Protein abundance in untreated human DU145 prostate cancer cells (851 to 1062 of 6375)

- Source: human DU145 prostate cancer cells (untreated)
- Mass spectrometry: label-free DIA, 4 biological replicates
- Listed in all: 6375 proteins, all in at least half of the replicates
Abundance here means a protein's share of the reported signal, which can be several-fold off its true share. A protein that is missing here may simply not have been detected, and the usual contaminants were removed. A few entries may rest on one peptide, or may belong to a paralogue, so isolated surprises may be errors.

851. Inositol monophosphatase 1 (IMPA1)  0.016%
852. Serine/arginine repetitive matrix protein 2 (SRRM2)  0.016%
853. Integrin alpha-2 (ITGA2)  0.016%
854. Peptidyl-prolyl cis-trans isomerase FKBP3 (FKBP3)  0.016%
855. ATPase GET3 (GET3)  0.016%
856. Apoptosis inhibitor 5 (API5)  0.016%
857. Septin-2 (SEPTIN2)  0.016%
858. Prolyl 4-hydroxylase subunit alpha-2 (P4HA2)  0.016%
859. Ubiquitin carboxyl-terminal hydrolase 14 (USP14)  0.016%
860. Adenylosuccinate synthetase isozyme 2 (ADSS2)  0.016%
861. 3-hydroxyacyl-CoA dehydrogenase type-2 (HSD17B10)  0.016%
862. Polyglutamine-binding protein 1 (PQBP1)  0.016%
863. Poly [ADP-ribose] polymerase 1 (PARP1)  0.016%
864. Leukotriene A-4 hydrolase (LTA4H)  0.016%
865. Ras-related protein Ral-B (RALB)  0.016%
866. Spermidine synthase (SRM)  0.016%
867. RNA-binding protein 8A (RBM8A)  0.016%
868. Septin-7 (SEPTIN7)  0.016%
869. Isocitrate dehydrogenase [NADP], mitochondrial (IDH2)  0.016%
870. Eukaryotic translation initiation factor 3 subunit G (EIF3G)  0.016%
871. Pre-mRNA-splicing factor SPF27 (BCAS2)  0.016%
872. eIF5-mimic protein 1 (BZW2)  0.016%
873. RNA-binding protein EWS (EWSR1)  0.016%
874. Secernin-1 (SCRN1)  0.016%
875. Eukaryotic translation initiation factor 4E (EIF4E)  0.016%
876. ATP synthase F(1) complex subunit gamma, mitochondrial (ATP5F1C)  0.016%
877. ATP-dependent DNA helicase Q1 (RECQL)  0.016%
878. Leucine zipper transcription factor-like protein 1 (LZTFL1)  0.016%
879. FACT complex subunit SPT16 (SUPT16H)  0.015%
880. Importin-7 (IPO7)  0.015%
881. Ribosome maturation protein SBDS (SBDS)  0.015%
882. Thyroid hormone receptor-associated protein 3 (THRAP3)  0.015%
883. Coiled-coil domain-containing protein 6 (CCDC6)  0.015%
884. Protein transport protein Sec61 subunit alpha isoform 1 (SEC61A1)  0.015%
885. Cytochrome c (CYCS)  0.015%
886. Replication factor C subunit 5 (RFC5)  0.015%
887. Eukaryotic peptide chain release factor subunit 1 (ETF1)  0.015%
888. SRA stem-loop-interacting RNA-binding protein, mitochondrial (SLIRP)  0.015%
889. NAD(P)H-hydrate epimerase (NAXE)  0.015%
890. AP-2 complex subunit mu (AP2M1)  0.015%
891. DnaJ homolog subfamily B member 6 (DNAJB6)  0.015%
892. GTPase KRas (KRAS)  0.015%
893. High mobility group protein B3 (HMGB3)  0.015%
894. Large ribosomal subunit protein bL12m (MRPL12)  0.015%
895. Protein canopy homolog 2 (CNPY2)  0.015%
896. Mitochondrial inner membrane m-AAA protease component AFG3L2 (AFG3L2)  0.015%
897. mRNA turnover protein 4 homolog (MRTO4)  0.015%
898. Nucleolar and coiled-body phosphoprotein 1 (NOLC1)  0.015%
899. Mitochondrial carrier homolog 2 (MTCH2)  0.015%
900. Unconventional myosin-Ib (MYO1B)  0.015%
901. CUGBP Elav-like family member 2 (CELF2)  0.015%
902. Peptidyl-prolyl cis-trans isomerase FKBP2 (FKBP2)  0.015%
903. SAFB-like transcription modulator (SLTM)  0.015%
904. Superoxide dismutase [Mn], mitochondrial (SOD2)  0.015%
905. Prefoldin subunit 5 (PFDN5)  0.015%
906. Coatomer subunit gamma-1 (COPG1)  0.015%
907. 26S proteasome non-ATPase regulatory subunit 6 (PSMD6)  0.015%
908. Nuclear pore complex protein Nup155 (NUP155)  0.015%
909. Structural maintenance of chromosomes protein 1A (SMC1A)  0.015%
910. Serine-threonine kinase receptor-associated protein (STRAP)  0.015%
911. Sorting nexin-3 (SNX3)  0.015%
912. 26S proteasome non-ATPase regulatory subunit 9 (PSMD9)  0.015%
913. RNA-binding protein FXR1 (FXR1)  0.015%
914. Serine/threonine-protein phosphatase 2B catalytic subunit beta isoform (PPP3CB)  0.015%
915. C-terminal-binding protein 2 (CTBP2)  0.015%
916. Protein transport protein Sec31A (SEC31A)  0.015%
917. Ribosome biogenesis protein BMS1 homolog (BMS1)  0.015%
918. Deoxyuridine 5'-triphosphate nucleotidohydrolase, mitochondrial (DUT)  0.015%
919. Thymidine phosphorylase (TYMP)  0.015%
920. Mitochondrial import inner membrane translocase subunit Tim13 (TIMM13)  0.015%
921. CXXC motif containing zinc binding protein (CZIB)  0.015%
922. Large ribosomal subunit protein eL38 (RPL38)  0.015%
923. Heat shock protein 75 kDa, mitochondrial (TRAP1)  0.015%
924. ERO1-like protein alpha (ERO1A)  0.015%
925. Centromere/kinetochore protein zw10 homolog (ZW10)  0.015%
926. Adenylate kinase 4, mitochondrial (AK4)  0.015%
927. ADP-ribosylation factor 6 (ARF6)  0.015%
928. Transcriptional coactivator YAP1 (YAP1)  0.015%
929. Coatomer subunit epsilon (COPE)  0.015%
930. Serrate RNA effector molecule homolog (SRRT)  0.015%
931. Zinc finger protein 185 (ZNF185)  0.015%
932. Septin-11 (SEPTIN11)  0.015%
933. Pyrroline-5-carboxylate reductase 1, mitochondrial (PYCR1)  0.015%
934. PDZ and LIM domain protein 1 (PDLIM1)  0.015%
935. SH3 domain-binding glutamic acid-rich-like protein 3 (SH3BGRL3)  0.014%
936. Eukaryotic translation initiation factor 3 subunit K (EIF3K)  0.014%
937. DNA-directed RNA polymerases I and III subunit RPAC1 (POLR1C)  0.014%
938. Catenin beta-1 (CTNNB1)  0.014%
939. Protein lin-7 homolog C (LIN7C)  0.014%
940. Polyadenylate-binding protein-interacting protein 1 (PAIP1)  0.014%
941. D-dopachrome decarboxylase (DDT)  0.014%
942. Kinesin light chain 1 (KLC1)  0.014%
943. SUMO-conjugating enzyme UBC9 (UBE2I)  0.014%
944. SR-related and CTD-associated factor 4 (SCAF4)  0.014%
945. Fibronectin type III domain-containing protein 3B (FNDC3B)  0.014%
946. Thioredoxin-like protein 1 (TXNL1)  0.014%
947. AP-2 complex subunit sigma (AP2S1)  0.014%
948. UDP-glucose 4-epimerase (GALE)  0.014%
949. Histone chaperone ASF1B (ASF1B)  0.014%
950. pre-rRNA 2'-O-ribose RNA methyltransferase FTSJ3 (FTSJ3)  0.014%
951. Vacuolar protein sorting-associated protein 35 (VPS35)  0.014%
952. Enhancer of rudimentary homolog (ERH)  0.014%
953. Dolichyl-diphosphooligosaccharide--protein glycosyltransferase 48 kDa subunit (DDOST)  0.014%
954. Apoptotic chromatin condensation inducer in the nucleus (ACIN1)  0.014%
955. Splicing factor 3A subunit 1 (SF3A1)  0.014%
956. Probable cysteine--tRNA ligase, mitochondrial (CARS2)  0.014%
957. Epiplakin (EPPK1)  0.014%
958. Aldehyde dehydrogenase, mitochondrial (ALDH2)  0.014%
959. Insulin-degrading enzyme (IDE)  0.014%
960. Drebrin (DBN1)  0.014%
961. La-related protein 4 (LARP4)  0.014%
962. MICOS complex subunit MIC19 (CHCHD3)  0.014%
963. Ceramide synthase 2 (CERS2)  0.014%
964. Neurolysin, mitochondrial (NLN)  0.014%
965. Low molecular weight phosphotyrosine protein phosphatase (ACP1)  0.014%
966. Large ribosomal subunit protein uL24m (MRPL24)  0.014%
967. Monocarboxylate transporter 4 (SLC16A3)  0.014%
968. Epidermal growth factor receptor (EGFR)  0.014%
969. Eukaryotic translation initiation factor 4 gamma 2 (EIF4G2)  0.014%
970. ATP synthase F(0) complex subunit e, mitochondrial (ATP5ME)  0.014%
971. Cleavage and polyadenylation specificity factor subunit 5 (NUDT21)  0.014%
972. 26S proteasome regulatory subunit 10B (PSMC6)  0.014%
973. Bleomycin hydrolase (BLMH)  0.014%
974. Integrin alpha-6 (ITGA6)  0.014%
975. Enhancer of mRNA-decapping protein 4 (EDC4)  0.014%
976. Eukaryotic translation initiation factor 3 subunit J (EIF3J)  0.014%
977. Myeloid-derived growth factor (MYDGF)  0.014%
978. 26S proteasome non-ATPase regulatory subunit 1 (PSMD1)  0.014%
979. Destrin (DSTN)  0.014%
980. Casein kinase II subunit alpha (CSNK2A1)  0.014%
981. Guanine nucleotide-binding protein-like 3 (GNL3)  0.014%
982. Medium-chain specific acyl-CoA dehydrogenase, mitochondrial (ACADM)  0.014%
983. Cyclin-dependent kinase 2 (CDK2)  0.014%
984. Programmed cell death protein 10 (PDCD10)  0.014%
985. Heterogeneous nuclear ribonucleoprotein U-like protein 1 (HNRNPUL1)  0.014%
986. Isovaleryl-CoA dehydrogenase, mitochondrial (IVD)  0.014%
987. Histone-lysine N-methyltransferase SETD2 (SETD2)  0.014%
988. Ubiquitin carboxyl-terminal hydrolase 25 (USP25)  0.014%
989. RNA transcription, translation and transport factor protein (RTRAF)  0.014%
990. Tyrosine-protein phosphatase non-receptor type 1 (PTPN1)  0.014%
991. Delta-1-pyrroline-5-carboxylate synthase (ALDH18A1)  0.014%
992. Peptidyl-prolyl cis-trans isomerase FKBP5 (FKBP5)  0.014%
993. Chromobox protein homolog 1 (CBX1)  0.014%
994. Kinesin-like protein KIF11 (KIF11)  0.014%
995. Ubiquitin-fold modifier 1 (UFM1)  0.013%
996. ATP synthase F(1) complex subunit delta, mitochondrial (ATP5F1D)  0.013%
997. 4-trimethylaminobutyraldehyde dehydrogenase (ALDH9A1)  0.013%
998. Long-chain fatty acid transport protein 4 (SLC27A4)  0.013%
999. Sorting and assembly machinery component 50 homolog (SAMM50)  0.013%
1000. Dual specificity mitogen-activated protein kinase kinase 2 (MAP2K2)  0.013%
1001. Glyoxalase domain-containing protein 4 (GLOD4)  0.013%
1002. Ribonuclease P protein subunit p30 (RPP30)  0.013%
1003. Large ribosomal subunit protein mL45 (MRPL45)  0.013%
1004. Protein-L-isoaspartate(D-aspartate) O-methyltransferase (PCMT1)  0.013%
1005. Importin subunit alpha-4 (KPNA3)  0.013%
1006. Replication factor C subunit 3 (RFC3)  0.013%
1007. AH receptor-interacting protein (AIP)  0.013%
1008. ATP-dependent RNA helicase DDX19B (DDX19B)  0.013%
1009. Tubulin-folding cofactor B (TBCB)  0.013%
1010. S-phase kinase-associated protein 1 (SKP1)  0.013%
1011. Endoplasmic reticulum resident protein 44 (ERP44)  0.013%
1012. Acireductone dioxygenase (ADI1)  0.013%
1013. 28 kDa heat- and acid-stable phosphoprotein (PDAP1)  0.013%
1014. Sorting nexin-6 (SNX6)  0.013%
1015. Scaffold attachment factor B1 (SAFB)  0.013%
1016. Ras-related protein Rab-8A (RAB8A)  0.013%
1017. Pinin (PNN)  0.013%
1018. Programmed cell death protein 6 (PDCD6)  0.013%
1019. Pre-mRNA-processing-splicing factor 8 (PRPF8)  0.013%
1020. Glutamine--fructose-6-phosphate aminotransferase [isomerizing] 2 (GFPT2)  0.013%
1021. Glutamate dehydrogenase 1, mitochondrial (GLUD1)  0.013%
1022. Neutral amino acid transporter B(0) (SLC1A5)  0.013%
1023. Heat shock protein 105 kDa (HSPH1)  0.013%
1024. Electron transfer flavoprotein subunit alpha, mitochondrial (ETFA)  0.013%
1025. 28S rRNA (cytosine(4447)-C(5))-methyltransferase (NOP2)  0.013%
1026. CAAX prenyl protease 1 homolog (ZMPSTE24)  0.013%
1027. ATP-dependent RNA helicase DDX54 (DDX54)  0.013%
1028. Tubulin gamma-1 chain (TUBG1)  0.013%
1029. Chromodomain-helicase-DNA-binding protein 4 (CHD4)  0.013%
1030. Torsin-1A-interacting protein 1 (TOR1AIP1)  0.013%
1031. Charged multivesicular body protein 4b (CHMP4B)  0.013%
1032. Glutamine--fructose-6-phosphate aminotransferase [isomerizing] 1 (GFPT1)  0.013%
1033. Copine-1 (CPNE1)  0.013%
1034. General transcription factor II-I (GTF2I)  0.013%
1035. Charged multivesicular body protein 1a (CHMP1A)  0.013%
1036. Histone H1.10 (H1-10)  0.013%
1037. Extended synaptotagmin-2 (ESYT2)  0.013%
1038. Cysteine and glycine-rich protein 1 (CSRP1)  0.013%
1039. Signal transducer and activator of transcription 1-alpha/beta (STAT1)  0.013%
1040. Emerin (EMD)  0.013%
1041. Signal-induced proliferation-associated protein 1 (SIPA1)  0.013%
1042. Catenin delta-1 (CTNND1)  0.013%
1043. Bcl-2-associated transcription factor 1 (BCLAF1)  0.013%
1044. Growth factor receptor-bound protein 2 (GRB2)  0.013%
1045. S-formylglutathione hydrolase (ESD)  0.013%
1046. Dehydrogenase/reductase SDR family member 7 (DHRS7)  0.013%
1047. Nucleoredoxin (NXN)  0.013%
1048. Sorting nexin-2 (SNX2)  0.013%
1049. THO complex subunit 4 (ALYREF)  0.013%
1050. 3-hydroxyisobutyrate dehydrogenase, mitochondrial (HIBADH)  0.013%
1051. Phosphoribosyl pyrophosphate synthase-associated protein 2 (PRPSAP2)  0.013%
1052. Endothelial differentiation-related factor 1 (EDF1)  0.013%
1053. Nucleolar protein 58 (NOP58)  0.013%
1054. 1,5-anhydro-D-fructose reductase (AKR1E2)  0.013%
1055. Cysteine--tRNA ligase, cytoplasmic (CARS1)  0.013%
1056. Integrin alpha-5 (ITGA5)  0.013%
1057. Eukaryotic peptide chain release factor GTP-binding subunit ERF3B (GSPT2)  0.013%
1058. Protein CDV3 homolog (CDV3)  0.013%
1059. Methylosome protein WDR77 (WDR77)  0.013%
1060. Tumor-associated calcium signal transducer 2 (TACSTD2)  0.013%
1061. Electrogenic aspartate/glutamate antiporter SLC25A13, mitochondrial (SLC25A13)  0.013%
1062. Glutamate--cysteine ligase regulatory subunit (GCLM)  0.013%